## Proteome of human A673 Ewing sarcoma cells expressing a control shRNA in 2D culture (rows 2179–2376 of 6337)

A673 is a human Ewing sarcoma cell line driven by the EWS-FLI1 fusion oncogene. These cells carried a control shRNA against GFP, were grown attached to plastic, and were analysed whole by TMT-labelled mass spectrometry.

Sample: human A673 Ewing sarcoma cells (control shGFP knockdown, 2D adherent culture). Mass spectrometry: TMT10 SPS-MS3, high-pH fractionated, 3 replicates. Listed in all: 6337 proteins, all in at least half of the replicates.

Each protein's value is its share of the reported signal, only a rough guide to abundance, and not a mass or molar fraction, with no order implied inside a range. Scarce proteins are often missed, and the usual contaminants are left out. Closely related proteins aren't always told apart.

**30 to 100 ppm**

- AAMP
- ABCB10
- ACOT2
- ADISSP
- ADPGK
- AFG2A
- AGRN
- AK6
- ANKMY2
- AP3S1
- ARFGAP1
- ARID2
- ARL1
- ARL2
- ARL6IP4
- ARPC5
- ATM
- ATP5ME
- ATP5MF
- ATP6V0A2
- ATP6V1E1
- AURKB
- BCR
- BLVRA
- BNIP1
- BUD23
- CAPG
- CARS2
- CASP3
- CASP6
- CCDC86
- CD151
- CDC23
- CDKN2AIP
- CENPV
- CERT1
- CHUK
- CIAPIN1
- CLPP
- CNOT9
- COMMD4
- COTL1
- COX15
- COX5B
- CRKL
- CRTAP
- CSNK2B
- CTPS2
- CTSB
- DBT
- DCXR
- DDX31
- DHRS7B
- DHX57
- DIABLO
- DICER1
- DNAJC5
- DNPEP
- DPY19L1
- EED
- EIF4G3
- EPHA3
- ERG28
- EXOC8
- EXOSC1
- EXOSC3
- FASTKD5
- FNTA
- FTL
- G3BP2
- GABARAPL2
- GALE
- GAR1
- GATM
- GCLM
- GLCE
- GLMN
- GMDS
- GNPDA2
- GPD1L
- GPX8
- GRB2
- GUSB
- H1-4
- H3-3A
- HEXB
- HTATSF1
- IK
- IRS2
- IST1
- ITPA
- IVNS1ABP
- KATNB1
- KLC1
- KRR1
- LAMC1
- LMAN2L
- LYPLA2
- MCU
- MEMO1
- METTL3
- MIA2
- MIPEP
- MPC2
- MRE11
- MT-ATP6
- NAPG
- NARS2
- NCBP2
- NCKAP1L
- NEDD1
- NEDD4
- NEK9
- NFXL1
- NGFR
- NLRP2
- OSBPL11
- OSBPL9
- P3H1
- PALS2
- PBRM1
- PDCD5
- PIGS
- PLOD3
- PLPBP
- PLS1
- POGLUT1
- POLA2
- POLR1C
- POLR2G
- POLR3C
- PPIH
- PPP1R12A
- PRIM2
- PRPSAP1
- PSMD4
- PTPN2
- QTRT2
- RBM10
- RBM12B
- RBM19
- RBM34
- RBX1
- RDH14
- REXO2
- RNF2
- ROCK1
- RPIA
- RPTOR
- RUFY1
- SCPEP1
- SDF4
- SEPHS1
- SEPTIN6
- SERPINB8
- SETD3
- SH3BGRL
- SIGMAR1
- SLC25A17
- SLC43A3
- SLC7A11
- SMAD4
- SMG1
- SMYD3
- SMYD5
- SNRPB2
- SNRPF
- SPCS3
- STAU1
- STEAP2
- STX4
- SUMO2
- TATDN1
- TBC1D13
- TBC1D4
- THOC6
- THYN1
- TIMM13
- TLE3
- TMEM245
- TMOD3
- TMSB10
- TRABD
- TWF2
- UBE2D3
- UBE2Q1
- UBE2Z
- UBQLN1
- UQCRB
- USP47
- USP8
- UTP25
- VEZT
- VIRMA
- WDR70
- YIPF5
- ZCCHC17
- ZNF598